== Fez1 (Fasciculation and elongation protein zeta-1) in Mus musculus [Q8K0X8] ==

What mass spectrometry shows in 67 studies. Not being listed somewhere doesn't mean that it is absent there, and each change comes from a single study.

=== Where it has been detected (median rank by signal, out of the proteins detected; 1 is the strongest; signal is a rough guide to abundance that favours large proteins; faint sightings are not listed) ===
- thalamus; no. 3300 of 8800 (1 study)
- spinal cord stem cell cultures; no. 2500 of 4900 (1 study)
- corpus callosum; no. 2400 of 4500 (1 study)
- cortical neurons (Mus musculus with West Nile virus); no. 2800 of 4800 (1 study)
- primary neurons; no. 3900 of 9200 (1 study)
- cerebellum; no. 3300 of 6300 (4 studies, 2100 to 3600)
- cerebral cortex; no. 3500 of 7100 (4 studies, 2400 to 4200)
- midbrain; no. 3100 of 5100 (1 study)
- hippocampus; no. 3200 of 5500 (11 studies, middle half 2800 to 3400)
- embryo head; no. 3700 of 7400 (1 study)
- cortical neurons; no. 3300 of 5800 (6 studies, 2900 to 3800)
- prefrontal cortex; no. 3300 of 5600 (2 studies, 2700 to 3900)
- brain; no. 3700 of 6900 (14 studies, middle half 2800 to 4800)
- astrocytes; no. 3700 of 6800 (2 studies, 3200 to 4100)
- striatum; no. 3800 of 7200 (4 studies, 2300 to 5300)
- neocortex; no. 3300 of 5100 (1 study)
- neural progenitor cells; no. 3800 of 6300 (1 study)
- hypothalamus; no. 3800 of 6300 (5 studies, 2200 to 4500)
- dorsal root ganglion; no. 4300 of 7600 (2 studies, 3300 to 5200)
- nucleus accumbens; no. 3700 of 5400 (1 study)
- forebrain; no. 4400 of 7600 (1 study)
- hippocampal neurons; no. 4800 of 7300 (2 studies, 4600 to 5000)

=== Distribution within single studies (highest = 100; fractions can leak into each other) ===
- fractions of neural stem cells: whole 100, cytosol 82, nucleus 29

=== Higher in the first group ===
- mouse embryonic fibroblasts and early iPSC colonies during reprogramming with Yamanaka factors; day 3 vs day 0 of reprogramming, CYLD-deficient: 1.7-fold (n=3)
- mouse EPP2 pancreatic cancer cells with doxycycline-induced Cas9; Elp3 knockout vs control, both DMSO: 1.6-fold (n=5)
- hippocampus of adult mice; type 2 diabetes (DMSO vehicle) vs healthy control: 1.9-fold (n=4)
- cultured primary mouse mast cells; IgE and IL-33 vs untreated: 2.4-fold (n=4)

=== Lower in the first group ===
- sciatic nerve of 4-week-old male mice; spared nerve injury vs sham surgery, 14 days after: 1.5-fold (n=6)

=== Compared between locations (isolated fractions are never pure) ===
- Mus musculus; kidney vs brain: 7.6-fold lower (n=2)
- Mus musculus; liver vs brain: 5.6-fold lower (n=2)
- mouse neural stem cells; nucleus vs whole cell input: 3.4-fold lower (n=4)
- mouse neural stem cells; nucleus vs cytosol: 2.9-fold lower (n=4)

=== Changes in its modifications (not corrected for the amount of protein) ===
- S298 phosphorylation (Q8K0X8): hippocampus of adult male C57BL/6N mice; pilocarpine-induced status epilepticus vs mock treatment, both 4 h after, diazepam given to both: 1.6-fold lower (n=4)
- S298 phosphorylation (Q8K0X8): mouse NIH3T3 cell clones stably expressing human Erk1; day 3 vs day 1 after plating, Erk1 R84H: 9.4-fold lower (n=3)
- S316 phosphorylation (Q8K0X8): mouse NIH3T3 cell clones stably expressing human Erk1; day 3 vs day 1 after plating, Erk1 R84H: 3.4-fold lower (n=3)
- S316 phosphorylation (Q8K0X8): mouse NIH3T3 cell clones stably expressing human Erk1; BVD-523 vs no inhibitor, wild-type Erk1, day 3: 2.9-fold lower (n=3)
- S316 phosphorylation (Q8K0X8): mouse NIH3T3 cell clones stably expressing human Erk1; BVD-523 vs no inhibitor, Erk1 R84S, day 3: 4.9-fold lower (n=3)